Title: Rattus norvegicus Dzip3 RING-type E3 ubiquitin transferase

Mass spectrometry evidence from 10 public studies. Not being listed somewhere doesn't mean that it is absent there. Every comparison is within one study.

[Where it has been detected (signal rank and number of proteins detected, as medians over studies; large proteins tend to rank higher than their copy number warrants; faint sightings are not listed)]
* neurointermediate lobe of pituitary — #3100 of 7400 (2 studies, 2600 to 3700)
* INS-1E cells — #4000 of 10000 (1 study)
* hippocampus — #4000 of 8000 (3 studies, 2900 to 5000)
* spinal cord — #4100 of 6900 (2 studies, 4000 to 4300)
* frontal cortex — #4200 of 6700 (1 study)

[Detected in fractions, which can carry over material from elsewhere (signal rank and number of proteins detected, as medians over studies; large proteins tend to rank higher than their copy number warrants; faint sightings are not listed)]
* kidney, mitochondria — #130 of 810 (1 study)
* INS-1E cells, nucleus — #2400 of 9300 (1 study)
* INS-1E cells, membranes — #2700 of 9300 (1 study)

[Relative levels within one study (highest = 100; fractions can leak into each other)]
* fractions of INS-1E cells: nucleus 100, membranes 71, whole 42, cytoplasm 36

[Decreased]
* cryoapplication spinal cord injury site vs intact (15 h), in spinal cord of adult Sprague-Dawley rats: 1.9x (n=2)

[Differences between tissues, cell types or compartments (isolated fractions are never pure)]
* cytoplasm vs total lysate, in Rattus norvegicus INS-1E cells: 1.6x lower (n=3)
* nucleus vs total lysate, in Rattus norvegicus INS-1E cells: 2.2x higher (n=3)